Title: Mus musculus Protein sprouty homolog 1 (Spry1)

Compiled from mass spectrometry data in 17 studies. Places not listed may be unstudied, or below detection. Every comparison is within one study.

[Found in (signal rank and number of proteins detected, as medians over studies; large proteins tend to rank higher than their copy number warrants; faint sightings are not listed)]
- mIMCD3 cells — #2900 of 5400 (1 study)
- hepatoma cells — #3700 of 8600 (1 study)
- spinal cord neural stem cells — #3000 of 5400 (1 study)
- activated CD4+ T cells — #3200 of 4800 (1 study)
- podocytes — #4100 of 7400 (1 study)
- spinal cord stem cell cultures — #4600 of 7700 (1 study)
- B16-F10 cells — #4500 of 7400 (1 study)
- lung — #4600 of 6600 (1 study)

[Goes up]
- CD3/CD28 activation for 24 h vs non-stimulated, empty vector — primary CD4+ T cells from mice transduced with an empty vector — quantified only in Control 24 h (n=4)
- CD3/CD28 stimulation for 48 h vs not stimulated, Foxk1 knockout — CD8+ T cells from wild-type mice — quantified only in KO 48 h (n=4)
- tirapazamine-resistant subline (kept in 5 µM tirapazamine) vs parental line — mouse MH22a hepatoma cells — 1.4-fold (n=3)

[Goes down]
- NMDA-induced chemical LTD vs untreated — primary cortical neurons cultured from E16.5 C57BL/6 mouse embryos — 1.4-fold (n=4)
- 72 h of epiblast-like cell induction vs untreated — mouse embryonic stem cells (E14TG2a) differentiated towards epiblast-like cells — 2.2-fold (n=4)
- 6-AN/Cys@ZIF-8 (24 h) vs untreated — mouse Hepa1-6 hepatoma cells — 1.5-fold (n=4)
- Slc6a6 (TauT) knockout vs wild type — Lin-negative leukemia stem cells sorted from spleens of leukemic mice — 4.3-fold (n=5)
- bleomycin (21 days) vs PBS, in wild type — lung of adult C57BL/6J mice — 1.3-fold (n=3)

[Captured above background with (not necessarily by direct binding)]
- cilia-targeted BioID2 vs BioID2 alone, both wild type — streptavidin pull-downs from biotin-labelled mouse IMCD3 cells — 2.8-fold (n=6, technical repeats)
- TMEM192-3xHA anti-HA LysoIP vs untagged background, cells expressing human APOE4 — anti-HA lysosome immunoprecipitates from mouse Neuro-2a neuroblastoma cells — 7.4-fold (n=3)